== Kmt2c Histone-lysine N-methyltransferase 2C, Mus musculus [Q8BRH4] ==

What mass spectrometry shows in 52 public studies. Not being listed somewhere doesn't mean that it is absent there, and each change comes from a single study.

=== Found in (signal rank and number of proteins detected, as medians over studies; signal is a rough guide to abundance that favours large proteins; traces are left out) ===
* cortical GFP-negative cells — #1300 of 3900 (2 studies, 470 to 2100)
* MH22a cells — #2300 of 6300 (1 study)
* blood progenitor cells — #2700 of 8300 (1 study)
* mast cells — #2600 of 6600 (1 study)
* Th17 cells — #2900 of 6000 (1 study)
* cortex — #2500 of 4200 (1 study)
* intestinal crypts — #2500 of 4100 (1 study)
* ML-1 cells — #3400 of 7000 (1 study)
* lymph node T cells — #3600 of 7000 (1 study)
* microglia — #3800 of 7400 (3 studies, 310 to 4800)
* IMG microglial cells — #3800 of 7300 (1 study)
* CD4+ T cells — #3900 of 7100 (1 study)
* embryonic stem cells — #4000 of 7200 (5 studies, 2000 to 5200)
* CD8+ T cells — #4000 of 6600 (2 studies, 3700 to 4300)
* colon epithelium (Mus musculus with Citrobacter rodentium) — #4000 of 6300 (1 study)
* retina — #4400 of 7300 (1 study)
* MIN6 cells — #4900 of 8300 (1 study)
* Th2 cells — #4800 of 7200 (2 studies, 4600 to 4900)
* glomeruli — #5700 of 9700 (1 study)
* colon epithelial cells — #5200 of 7700 (1 study)
* hepatoma cells — #5600 of 8600 (1 study)
* bone marrow-derived macrophages — #5500 of 7800 (1 study)

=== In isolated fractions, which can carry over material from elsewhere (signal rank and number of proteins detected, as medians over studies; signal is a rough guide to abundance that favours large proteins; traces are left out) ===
* prefrontal cortex, synaptic membranes — #330 of 3100 (1 study)
* striatum, synaptic membranes — #380 of 3000 (1 study)
* hippocampus, synaptic membranes — #410 of 2900 (1 study)
* cerebellum, synaptic membranes — #440 of 3000 (1 study)
* primary hepatocytes, culture medium — #580 of 2900 (1 study)
* dermal microvascular endothelial cells, extracellular vesicles — #730 of 3300 (1 study)

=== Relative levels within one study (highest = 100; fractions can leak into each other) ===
* fractions of neural stem cells: nucleus 100, whole 32, cytosol 16

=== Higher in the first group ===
* mouse oocytes and preimplantation embryos | 8-cell embryo vs 4-cell embryo | 4.2-fold (n=3)
* EpCAM+ colonic epithelial cells sorted from distal colon of C57BL/6 mice | wild-type C. rodentium-attached cells (6 dpi) vs uninfected | 1.5-fold (n=3)
* EpCAM+ colonic epithelial cells sorted from distal colon of C57BL/6 mice | CRM12 C. rodentium-attached cells (6 dpi) vs uninfected | 1.4-fold (n=3)
* sorted male germ cells from mouse testis | zygotene vs leptotene spermatocytes | 2.6-fold (n=3)

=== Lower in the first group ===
* primary CD4+ T cells from mice transduced with an empty vector | CD3/CD28 activation for 24 h vs non-stimulated, empty vector | 1.6-fold (n=4)
* decellularized extracellular matrix of colon from mice | DSS colitis day 80 vs healthy | 4.6-fold (n=5)
* hippocampus of 10-week-old male mice | CMTR1 conditional knockout (Emx1-Cre) vs wild type | 1.3-fold (n=4)
* livers of adult female mice after 24 h fasting | hepatocyte Tsc1 knockout with RagA GTP vs wild type | 1.3-fold (n=4)
* quiescent primary lung fibroblasts from mice, grown to confluence in culture | 32 °C vs 37 °C, both in 350 mOsm/l medium | 2.1-fold (n=2)
* cultured primary mouse mast cells | IL-4 and IL-33 vs untreated | 1.7-fold (n=4)
* cultured primary mouse mast cells | IgE, IL-4 and IL-33 vs untreated | 1.8-fold (n=4)
* oocyte-like cells (mini-oocytes) induced in culture from mouse embryonic stem cells vs fully grown oocytes collected from ovaries of mice | 4F mini-oocytes (day 21) vs in vivo fully grown oocytes | 1.5-fold (n=3)
* sorted male germ cells from mouse testis | early pachytene vs zygotene spermatocytes | 2.5-fold (n=3)

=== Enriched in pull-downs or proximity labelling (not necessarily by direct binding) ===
* alpha-TC1.6 mouse pancreatic alpha cells | SMNDC1 pull-down vs control pull-down | quantified only in SMNDC1 IP (n=2)
* beta-TC3 mouse pancreatic beta cells | SMNDC1 pull-down vs control pull-down | quantified only in SMNDC1 IP (n=2)
* streptavidin pull-downs from mouse embryonic stem cells expressing a p300 proximity-labelling fusion | biotin-labelled p300 proximity pull-down vs no-biotin control | quantified only in Plus biotin (n=6)
* streptavidin pull-downs from mouse gastruloids expressing a p300 proximity-labelling fusion | biotin-labelled p300 proximity pull-down vs no-biotin control | 7.8-fold (n=3)
* streptavidin pull-downs of TurboID-biotinylated proteins from mouse N2a neuroblastoma cells stably expressing TurboID, labelled with 50 µM biotin for 30 min | BIN1 isoform 1-TurboID vs cytosolic TurboID proximity labeling | 2.1-fold (n=3)

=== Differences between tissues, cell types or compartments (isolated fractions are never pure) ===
* mouse neural stem cells | nucleus vs whole cell input | 3.1-fold higher (n=4)
* mouse neural stem cells | nucleus vs cytosol | 5.7-fold higher (n=4)

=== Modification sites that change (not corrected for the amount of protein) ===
* S113 phosphorylation (Q8BRH4): Erk1-knockout, Erk2-null mouse embryonic stem cells expressing analogue-sensitive Erk2 Q103A and inducible cRAF-ErT2 | 4OHT induction of cRAF-ErT2 (2 h) vs non-induced, both with DMSO | 1.8-fold higher (n=3)
* S113 phosphorylation (Q8BRH4): Erk1-knockout, Erk2-null mouse embryonic stem cells expressing analogue-sensitive Erk2 Q103A and inducible cRAF-ErT2 | 1-NM-PP1 vs DMSO pretreatment, both with 4OHT induction | 1.4-fold lower (n=3)
* S1301 phosphorylation (Q8BRH4): mouse Ba/F3 pro-B cells expressing JAK2 | ruxolitinib and EPO vs EPO alone, wild-type JAK2 | 1.6-fold lower (n=4)
* S1303 phosphorylation (Q8BRH4): mouse Ba/F3 pro-B cells expressing JAK2 | JAK2 V617F vs wild-type JAK2, both untreated | 1.7-fold higher (n=4)
* S1303 phosphorylation (Q8BRH4): mouse Ba/F3 pro-B cells expressing JAK2 | EPO vs untreated, wild-type JAK2 | 1.9-fold higher (n=4)
* S1915 phosphorylation (Q8BRH4): mouse 3T3-L1 adipocytes differentiated in culture | dexamethasone vs untreated, both insulin-stimulated | 2.6-fold higher (n=4)
* S1983 phosphorylation (Q8BRH4): mouse 3T3-L1 adipocytes differentiated in culture | insulin (100 nM, 10 min) vs no insulin, in control cells | 1.9-fold higher (n=6)
* S1983 phosphorylation (Q8BRH4): mouse 3T3-L1 adipocytes differentiated in culture | dexamethasone vs untreated, both unstimulated | 1.8-fold higher (n=4)
* S2810 phosphorylation (Q8BRH4): hippocampus of adult male C57BL/6N mice | pilocarpine-induced status epilepticus vs mock treatment, both 4 h after, diazepam given to both | 1.5-fold higher (n=4)
* S2811 phosphorylation (Q8BRH4): mouse 3T3-L1 adipocytes differentiated in culture | insulin (100 nM, 10 min) vs no insulin, in control cells | quantified only in control insulin (n=6)
* S2811 phosphorylation (Q8BRH4): mouse 3T3-L1 adipocytes differentiated in culture | insulin (100 nM, 10 min) vs no insulin, in MPQ-treated cells | quantified only in MPQ insulin (n=4)
* S2811 phosphorylation (Q8BRH4): mouse Ba/F3 pro-B cells expressing JAK2 V617F | Ybx1 shRNA knockdown vs non-targeting shRNA | 2-fold lower (n=4)
* S2811 phosphorylation (Q8BRH4): ULK1/ULK2 double knockout mouse embryonic fibroblasts | HBSS starvation (1 h) vs fed DMEM, in ULK1-re-expressing cells | 2.7-fold lower (n=5)
* S2811 phosphorylation (Q8BRH4): mouse embryonic stem cells (E14TG2a) differentiated towards epiblast-like cells | 30 min of epiblast-like cell induction vs untreated | 11-fold higher (n=4)
* S2811 phosphorylation (Q8BRH4): mouse embryonic stem cells (E14TG2a) differentiated towards epiblast-like cells | 1 h of epiblast-like cell induction vs untreated | 11-fold higher (n=4)
* S2811 phosphorylation (Q8BRH4): Erk1-knockout, Erk2-null mouse embryonic stem cells expressing analogue-sensitive Erk2 Q103A and inducible cRAF-ErT2 | 4OHT induction of cRAF-ErT2 (2 h) vs non-induced, both with DMSO | 4.3-fold higher (n=3)
* S2822 phosphorylation (Q8BRH4): mouse 3T3-L1 adipocytes differentiated in culture | insulin (100 nM, 10 min) vs no insulin, in MPQ-treated cells | quantified only in MPQ insulin (n=4)
* S3514 phosphorylation (Q8BRH4): mouse 3T3-L1 adipocytes differentiated in culture | insulin (100 nM, 10 min) vs no insulin, in control cells | 6.3-fold higher (n=6)
* S3514 phosphorylation (Q8BRH4): mouse 3T3-L1 adipocytes differentiated in culture | antimycin A vs untreated, both unstimulated | 7.5-fold higher (n=4)
* S3514 phosphorylation (Q8BRH4): mouse Ba/F3 pro-B cells expressing JAK2 | EPO vs untreated, wild-type JAK2 | 1.8-fold lower (n=4)
* S3514 phosphorylation (Q8BRH4): ULK1/ULK2 double knockout mouse embryonic fibroblasts | HBSS starvation (1 h) vs fed DMEM, in ULK1-re-expressing cells | 1.7-fold lower (n=5)
* S3514 phosphorylation (Q8BRH4): mouse embryonic stem cells (E14TG2a) differentiated towards epiblast-like cells | 72 h of epiblast-like cell induction vs untreated | quantified only in 0 min (n=4)
* S4256 phosphorylation (Q8BRH4): mouse 3T3-L1 adipocytes differentiated in culture | chronic insulin vs untreated, both insulin-stimulated | 3.5-fold lower (n=4)
* S4260 phosphorylation (Q8BRH4): mouse Ba/F3 pro-B cells expressing JAK2 | ruxolitinib and EPO vs EPO alone, wild-type JAK2 | 1.6-fold higher (n=4)
* S4292 and/or S4296 phosphorylation (Q8BRH4): mouse 3T3-L1 adipocytes differentiated in culture | TNF vs untreated, both insulin-stimulated | 1.6-fold lower (n=4)
* S4292 and/or S4296 phosphorylation (Q8BRH4): mouse Ba/F3 pro-B cells expressing JAK2 | JAK2 V617F vs wild-type JAK2, both untreated | 1.7-fold higher (n=4)
* S4292 and/or S4296 phosphorylation (Q8BRH4): mouse Ba/F3 pro-B cells expressing JAK2 V617F | Ybx1 shRNA knockdown vs non-targeting shRNA | 1.5-fold higher (n=4)
* S46 phosphorylation (Q8BRH4): mouse 3T3-L1 adipocytes differentiated in culture | dexamethasone vs untreated, both insulin-stimulated | 1.7-fold higher (n=4)
* T1917 phosphorylation (Q8BRH4): mouse 3T3-L1 adipocytes differentiated in culture | insulin (100 nM, 10 min) vs no insulin, in control cells | quantified only in control insulin (n=6)